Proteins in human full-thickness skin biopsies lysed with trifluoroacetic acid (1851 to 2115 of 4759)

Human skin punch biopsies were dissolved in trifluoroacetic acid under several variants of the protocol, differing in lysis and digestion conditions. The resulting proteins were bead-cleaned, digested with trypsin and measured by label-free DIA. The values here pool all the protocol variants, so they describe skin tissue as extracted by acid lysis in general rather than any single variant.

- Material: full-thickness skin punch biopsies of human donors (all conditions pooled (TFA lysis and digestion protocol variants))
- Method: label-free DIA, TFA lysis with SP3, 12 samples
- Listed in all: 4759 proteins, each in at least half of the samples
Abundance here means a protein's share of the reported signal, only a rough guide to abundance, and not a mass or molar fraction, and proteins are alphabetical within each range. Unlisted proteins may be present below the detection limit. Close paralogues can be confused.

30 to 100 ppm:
ANK1 (Ankyrin-1) [P16157]; ARL1 (ADP-ribosylation factor-like protein 1) [P40616]; BBOX1 (Gamma-butyrobetaine dioxygenase) [O75936]; C8A (Complement component C8 alpha chain) [P07357]; CKAP5 (Cytoskeleton-associated protein 5) [Q14008]; CPB2 (Carboxypeptidase B2) [Q96IY4]; DAD1 (Dolichyl-diphosphooligosaccharide--protein glycosyltransferase subunit DAD1) [P61803]; EFTUD2 (116 kDa U5 small nuclear ribonucleoprotein component) [Q15029]; ELOC (Elongin-C) [Q15369]; GUK1 (Guanylate kinase) [Q16774]; IGHV5-51 (Immunoglobulin heavy variable 5-51) [A0A0C4DH38]; KIF5B (Kinesin-1 heavy chain) [P33176]; KPNA4 (Importin subunit alpha-3) [O00629]; LEMD2 (LEM domain-containing protein 2) [Q8NC56]; LOX (Protein-lysine 6-oxidase) [P28300]; LUC7L2 (Putative RNA-binding protein Luc7-like 2) [Q9Y383]; ME1 (NADP-dependent malic enzyme) [P48163]; MLF2 (Myeloid leukemia factor 2) [Q15773]; NFS1 (Cysteine desulfurase) [Q9Y697]; PFKM (ATP-dependent 6-phosphofructokinase, muscle type) [P08237]; PSIP1 (PC4 and SFRS1-interacting protein) [O75475]; QSOX1 (Sulfhydryl oxidase 1) [O00391]; SGTA (Small glutamine-rich tetratricopeptide repeat-containing protein alpha) [O43765]; TPP2 (Tripeptidyl-peptidase 2) [P29144].

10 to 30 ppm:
AACS (Acetoacetyl-CoA synthetase) [Q86V21]; ABR (Active breakpoint cluster region-related protein) [Q12979]; ACADS (Short-chain specific acyl-CoA dehydrogenase, mitochondrial) [P16219]; ACIN1 (Apoptotic chromatin condensation inducer in the nucleus) [Q9UKV3]; ACOT13 (Acyl-coenzyme A thioesterase 13) [Q9NPJ3]; ACSF2 (Medium-chain acyl-CoA ligase ACSF2, mitochondrial) [Q96CM8]; ACTL6A (Actin-like protein 6A) [O96019]; AGFG1 (Arf-GAP domain and FG repeat-containing protein 1) [P52594]; AGO1 (Protein argonaute-1) [Q9UL18]; AIMP1 (Aminoacyl tRNA synthase complex-interacting multifunctional protein 1) [Q12904]; ALCAM (CD166 antigen) [Q13740]; ALDH16A1 (Aldehyde dehydrogenase family 16 member A1) [Q8IZ83]; ALG2 (Alpha-1,3/1,6-mannosyltransferase ALG2) [Q9H553]; ALOX5AP (Arachidonate 5-lipoxygenase-activating protein) [P20292]; AP3B1 (AP-3 complex subunit beta-1) [O00203]; APOC3 (Apolipoprotein C-III) [P02656]; APOOL (MICOS complex subunit MIC27) [Q6UXV4]; ARFGEF1 (Brefeldin A-inhibited guanine nucleotide-exchange protein 1) [Q9Y6D6]; ARFIP1 (Arfaptin-1) [P53367]; ATP5F1E/ATP5F1EP2 (ATP synthase F(1) complex subunit epsilon, mitochondrial) [P56381]; ATP6V1H (V-type proton ATPase subunit H) [Q9UI12]; BCAM (Basal cell adhesion molecule) [P50895]; BOLA2 (BolA-like protein 2) [Q9H3K6]; BPNT1 (3'(2'),5'-bisphosphate nucleotidase 1) [O95861]; BZW2 (eIF5-mimic protein 1) [Q9Y6E2]; C1RL (Complement C1r subcomponent-like protein) [Q9NZP8]; CAD (Multifunctional protein CAD) [P27708]; CADM1 (Cell adhesion molecule 1) [Q9BY67]; CCAR2 (Cell cycle and apoptosis regulator protein 2) [Q8N163]; CCS (Copper chaperone for superoxide dismutase) [O14618].
CD163 (Scavenger receptor cysteine-rich type 1 protein M130) [Q86VB7]; CDIPT (CDP-diacylglycerol--inositol 3-phosphatidyltransferase) [O14735]; CHCHD3 (MICOS complex subunit MIC19) [Q9NX63]; CHDH (Choline dehydrogenase, mitochondrial) [Q8NE62]; CLCA2 (Calcium-activated chloride channel regulator 2) [Q9UQC9]; CLTA (Clathrin light chain A) [P09496]; COL16A1 (Collagen alpha-1(XVI) chain) [Q07092]; COPS8 (COP9 signalosome complex subunit 8) [Q99627]; COQ8A (Atypical kinase COQ8A, mitochondrial) [Q8NI60]; COX5B (Cytochrome c oxidase subunit 5B, mitochondrial) [P10606]; CPN2 (Carboxypeptidase N subunit 2) [P22792]; CRAT (Carnitine O-acetyltransferase) [P43155]; CRK (Adapter molecule crk) [P46108]; CSTF1 (Cleavage stimulation factor subunit 1) [Q05048]; CTSC (Dipeptidyl peptidase 1) [P53634]; CUL5 (Cullin-5) [Q93034]; DAZAP1 (DAZ-associated protein 1) [Q96EP5]; DCUN1D1 (DCN1-like protein 1) [Q96GG9]; DDAH1 (N(G),N(G)-dimethylarginine dimethylaminohydrolase 1) [O94760]; DDX18 (ATP-dependent RNA helicase DDX18) [Q9NVP1]; DDX47 (Probable ATP-dependent RNA helicase DDX47) [Q9H0S4]; DERA (Deoxyribose-phosphate aldolase) [Q9Y315]; DHCR24 (Delta(24)-sterol reductase) [Q15392]; DHCR7 (7-dehydrocholesterol reductase) [Q9UBM7]; DLG1 (Disks large homolog 1) [Q12959]; DNAJC8 (DnaJ homolog subfamily C member 8) [O75937]; DNAJC9 (DnaJ homolog subfamily C member 9) [Q8WXX5]; DUT (Deoxyuridine 5'-triphosphate nucleotidohydrolase, mitochondrial) [P33316]; DYSF (Dysferlin) [O75923]; EDC4 (Enhancer of mRNA-decapping protein 4) [Q6P2E9].
EGFR (Epidermal growth factor receptor) [P00533]; EIF2A (Eukaryotic translation initiation factor 2A) [Q9BY44]; EIF2AK2 (Interferon-induced, double-stranded RNA-activated protein kinase) [P19525]; EPB42 (Protein 4.2) [P16452]; ERGIC1 (Endoplasmic reticulum-Golgi intermediate compartment protein 1) [Q969X5]; EXOC1 (Exocyst complex component 1) [Q9NV70]; EXOC3 (Exocyst complex component 3) [O60645]; FAH (Fumarylacetoacetase) [P16930]; FAM3C (Protein FAM3C) [Q92520]; FAM98B (Protein FAM98B) [Q52LJ0]; FETUB (Fetuin-B) [Q9UGM5]; FGL2 (Fibroleukin) [Q14314]; FKBP3 (Peptidyl-prolyl cis-trans isomerase FKBP3) [Q00688]; FKBP5 (Peptidyl-prolyl cis-trans isomerase FKBP5) [Q13451]; FOLR2 (Folate receptor beta) [P14207]; FUCA1 (Tissue alpha-L-fucosidase) [P04066]; GBA1 (Lysosomal acid glucosylceramidase) [P04062]; GDPD2 (Glycerophosphoinositol inositolphosphodiesterase GDPD2) [Q9HCC8]; GJA1 (Gap junction alpha-1 protein) [P17302]; GLB1 (Beta-galactosidase) [P16278]; GMPS (GMP synthase [glutamine-hydrolyzing]) [P49915]; GNPDA2 (Glucosamine-6-phosphate deaminase 2) [Q8TDQ7]; GPS1 (COP9 signalosome complex subunit 1) [Q13098]; HEXA (Beta-hexosaminidase subunit alpha) [P06865]; HGFAC (Hepatocyte growth factor activator serine protease) [Q04756]; HINT2 (Adenosine 5'-monophosphoramidase HINT2) [Q9BX68]; HMGN2 (Non-histone chromosomal protein HMG-17) [P05204]; HSPA4L (Heat shock 70 kDa protein 4L) [O95757]; IDH3B (Isocitrate dehydrogenase [NAD] subunit beta, mitochondrial) [O43837]; IGHV3-9/IGHV3-43D (Immunoglobulin heavy variable 3-9) [P01782].
ILVBL (2-hydroxyacyl-CoA lyase 2) [A1L0T0]; IRF2BPL (Probable E3 ubiquitin-protein ligase IRF2BPL) [Q9H1B7]; ITGA3 (Integrin alpha-3) [P26006]; ITGB5 (Integrin beta-5) [P18084]; KIF13B (Kinesin-like protein KIF13B) [Q9NQT8]; KLC3 (Kinesin light chain 3) [Q6P597]; KRT72 (Keratin, type II cytoskeletal 72) [Q14CN4]; L3HYPDH (Trans-3-hydroxy-L-proline dehydratase) [Q96EM0]; LAMA2 (Laminin subunit alpha-2) [P24043]; LEMD3 (Inner nuclear membrane protein Man1) [Q9Y2U8]; LETM1 (Mitochondrial proton/calcium exchanger protein) [O95202]; LIMS1 (LIM and senescent cell antigen-like-containing domain protein 1) [P48059]; LMCD1 (LIM and cysteine-rich domains protein 1) [Q9NZU5]; LPP (Lipoma-preferred partner) [Q93052]; LRCH1 (Leucine-rich repeat and calponin homology domain-containing protein 1) [Q9Y2L9]; LRRC40 (Leucine-rich repeat-containing protein 40) [Q9H9A6]; LSM2 (U6 snRNA-associated Sm-like protein LSm2) [Q9Y333]; LYPLAL1 (Lysophospholipase-like protein 1) [Q5VWZ2]; MAP1B (Microtubule-associated protein 1B) [P46821]; MAP1S (Microtubule-associated protein 1S) [Q66K74]; MAT2B (Methionine adenosyltransferase 2 subunit beta) [Q9NZL9]; MATN2 (Matrilin-2) [O00339]; MATN4 (Matrilin-4) [O95460]; MCAM (Cell surface glycoprotein MUC18) [P43121]; MGLL (Monoglyceride lipase) [Q99685]; MOB1B/MOB1A (MOB kinase activator 1B) [Q7L9L4]; MRE11 (Double-strand break repair protein MRE11) [P49959]; MRPL19 (Large ribosomal subunit protein bL19m) [P49406]; MVB12A (Multivesicular body subunit 12A) [Q96EY5]; NDUFC2 (NADH dehydrogenase [ubiquinone] 1 subunit C2) [O95298].
NDUFS4 (NADH dehydrogenase [ubiquinone] iron-sulfur protein 4, mitochondrial) [O43181]; NDUFS7 (NADH dehydrogenase [ubiquinone] iron-sulfur protein 7, mitochondrial) [O75251]; NDUFV1 (NADH dehydrogenase [ubiquinone] flavoprotein 1, mitochondrial) [P49821]; NECTIN1 (Nectin-1) [Q15223]; NEDD8 (Ubiquitin-like protein NEDD8) [Q15843]; NFIX (Nuclear factor 1 X-type) [Q14938]; NIT1 (Deaminated glutathione amidase) [Q86X76]; NME3 (Nucleoside diphosphate kinase 3) [Q13232]; NMRAL1 (NmrA-like family domain-containing protein 1) [Q9HBL8]; NT5E (5'-nucleotidase) [P21589]; NUDC (Nuclear migration protein nudC) [Q9Y266]; NUP107 (Nuclear pore complex protein Nup107) [P57740]; NUP153 (Nuclear pore complex protein Nup153) [P49790]; OSBPL3 (Oxysterol-binding protein-related protein 3) [Q9H4L5]; OXSR1 (Serine/threonine-protein kinase OSR1) [O95747]; PAFAH1B3 (Platelet-activating factor acetylhydrolase IB subunit alpha1) [Q15102]; PAK2 (Serine/threonine-protein kinase PAK 2) [Q13177]; PAPOLA (Poly(A) polymerase alpha) [P51003]; PDAP1 (28 kDa heat- and acid-stable phosphoprotein) [Q13442]; PDCL3 (Phosducin-like protein 3) [Q9H2J4]; PDE12 (2',5'-phosphodiesterase 12) [Q6L8Q7]; PDK3 ([Pyruvate dehydrogenase (acetyl-transferring)] kinase isozyme 3, mitochondrial) [Q15120]; PDLIM7 (PDZ and LIM domain protein 7) [Q9NR12]; PDXDC1 (Pyridoxal-dependent decarboxylase domain-containing protein 1) [Q6P996]; PI16 (Peptidase inhibitor 16) [Q6UXB8]; PICALM (Phosphatidylinositol-binding clathrin assembly protein) [Q13492]; PIH1D1 (PIH1 domain-containing protein 1) [Q9NWS0]; PIP4K2A (Phosphatidylinositol 5-phosphate 4-kinase type-2 alpha) [P48426]; PIR (Pirin) [O00625]; PITHD1 (PITH domain-containing protein 1) [Q9GZP4].
PLBD1 (Phospholipase B-like 1) [Q6P4A8]; PLTP (Phospholipid transfer protein) [P55058]; PLVAP (Plasmalemma vesicle-associated protein) [Q9BX97]; POLR1C (DNA-directed RNA polymerases I and III subunit RPAC1) [O15160]; POLR2D (DNA-directed RNA polymerase II subunit RPB4) [O15514]; PPIL3 (Peptidyl-prolyl cis-trans isomerase-like 3) [Q9H2H8]; PPM1G (Protein phosphatase 1G) [O15355]; PPP1R14C (Protein phosphatase 1 regulatory subunit 14C) [Q8TAE6]; PPT1 (Palmitoyl-protein thioesterase 1) [P50897]; PRCP (Lysosomal Pro-X carboxypeptidase) [P42785]; PRKD2 (Serine/threonine-protein kinase D2) [Q9BZL6]; PRMT1 (Protein arginine N-methyltransferase 1) [Q99873]; PRMT5 (Protein arginine N-methyltransferase 5) [O14744]; PRPSAP2 (Phosphoribosyl pyrophosphate synthase-associated protein 2) [O60256]; PSMB10 (Proteasome subunit beta type-10) [P40306]; PSMB7 (Proteasome subunit beta type-7) [Q99436]; PSME3 (Proteasome activator complex subunit 3) [P61289]; PTGS1 (Prostaglandin G/H synthase 1) [P23219]; PTPN12 (Tyrosine-protein phosphatase non-receptor type 12) [Q05209]; PTPRF (Receptor-type tyrosine-protein phosphatase F) [P10586]; PTPRS (Receptor-type tyrosine-protein phosphatase S) [Q13332]; PURB (Transcriptional regulator protein Pur-beta) [Q96QR8]; RAB18 (Ras-related protein Rab-18) [Q9NP72]; RAB35 (Ras-related protein Rab-35) [Q15286]; RANBP2 (E3 SUMO-protein ligase RanBP2) [P49792]; RANGAP1 (Ran GTPase-activating protein 1) [P46060]; RARRES2 (Retinoic acid receptor responder protein 2) [Q99969]; RBM14 (RNA-binding protein 14) [Q96PK6]; RCN3 (Reticulocalbin-3) [Q96D15]; RHEB (GTP-binding protein Rheb) [Q15382].
RMDN3 (Regulator of microtubule dynamics protein 3) [Q96TC7]; RNASE1 (Ribonuclease pancreatic) [P07998]; RNASET2 (Ribonuclease T2) [O00584]; RRAGC (Ras-related GTP-binding protein C) [Q9HB90]; RSL1D1 (Ribosomal L1 domain-containing protein 1) [O76021]; S100B (Protein S100-B) [P04271]; SAA4 (Serum amyloid A-4 protein) [P35542]; SAMM50 (Sorting and assembly machinery component 50 homolog) [Q9Y512]; SAP18 (Histone deacetylase complex subunit SAP18) [O00422]; SCAMP1 (Secretory carrier-associated membrane protein 1) [O15126]; SCAMP2 (Secretory carrier-associated membrane protein 2) [O15127]; SEC11A (Signal peptidase complex catalytic subunit SEC11A) [P67812]; SEC13 (Protein SEC13 homolog) [P55735]; SEC23A (Protein transport protein Sec23A) [Q15436]; SEPTIN4 (Septin-4) [O43236]; SERPINA7 (Thyroxine-binding globulin) [P05543]; SGCD (Delta-sarcoglycan) [Q92629]; SIN3A (Paired amphipathic helix protein Sin3a) [Q96ST3]; SKIC3 (Superkiller complex protein 3) [Q6PGP7]; SLC25A10 (Mitochondrial dicarboxylate carrier) [Q9UBX3]; SLC25A13 (Electrogenic aspartate/glutamate antiporter SLC25A13, mitochondrial) [Q9UJS0]; SMARCE1 (SWI/SNF-related matrix-associated actin-dependent regulator of chromatin subfamily E member 1) [Q969G3]; SMC1A (Structural maintenance of chromosomes protein 1A) [Q14683]; SNF8 (Vacuolar-sorting protein SNF8) [Q96H20]; SNX6 (Sorting nexin-6) [Q9UNH7]; SPCS2 (Signal peptidase complex subunit 2) [Q15005]; SPON1 (Spondin-1) [Q9HCB6]; SRM (Spermidine synthase) [P19623]; SRP68 (Signal recognition particle subunit SRP68) [Q9UHB9]; SRP72 (Signal recognition particle subunit SRP72) [O76094].
SRPRB (Signal recognition particle receptor subunit beta) [Q9Y5M8]; STAT3 (Signal transducer and activator of transcription 3) [P40763]; STRN (Striatin) [O43815]; STRN3 (Striatin-3) [Q13033]; STT3B (Dolichyl-diphosphooligosaccharide--protein glycosyltransferase subunit STT3B) [Q8TCJ2]; STX7 (Syntaxin-7) [O15400]; SUN2 (SUN domain-containing protein 2) [Q9UH99]; SWAP70 (Switch-associated protein 70) [Q9UH65]; TARS1 (Threonine--tRNA ligase 1, cytoplasmic) [P26639]; TGFB1I1 (Transforming growth factor beta-1-induced transcript 1 protein) [O43294]; TGM1 (Protein-glutamine gamma-glutamyltransferase K) [P22735]; THEM5 (Acyl-coenzyme A thioesterase THEM5) [Q8N1Q8]; THOC2 (THO complex subunit 2) [Q8NI27]; TIAL1 (Nucleolysin TIAR) [Q01085]; TKFC (Triokinase/FMN cyclase) [Q3LXA3]; TM9SF4 (Transmembrane 9 superfamily member 4) [Q92544]; TMEM33 (Transmembrane protein 33) [P57088]; TSFM (Elongation factor Ts, mitochondrial) [P43897]; TTC1 (Tetratricopeptide repeat protein 1) [Q99614]; UBE2L3 (Ubiquitin-conjugating enzyme E2 L3) [P68036]; UBE4A (Ubiquitin conjugation factor E4 A) [Q14139]; UBLCP1 (Ubiquitin-like domain-containing CTD phosphatase 1) [Q8WVY7]; UCHL1 (Ubiquitin carboxyl-terminal hydrolase isozyme L1) [P09936]; UGDH (UDP-glucose 6-dehydrogenase) [O60701]; USO1 (General vesicular transport factor p115) [O60763]; VASN (Vasorin) [Q6EMK4]; VASP (Vasodilator-stimulated phosphoprotein) [P50552]; VPS51 (Vacuolar protein sorting-associated protein 51 homolog) [Q9UID3]; WDR75 (WD repeat-containing protein 75) [Q8IWA0]; ZC3HAV1 (Zinc finger CCCH-type antiviral protein 1) [Q7Z2W4].
ZMPSTE24 (CAAX prenyl protease 1 homolog) [O75844].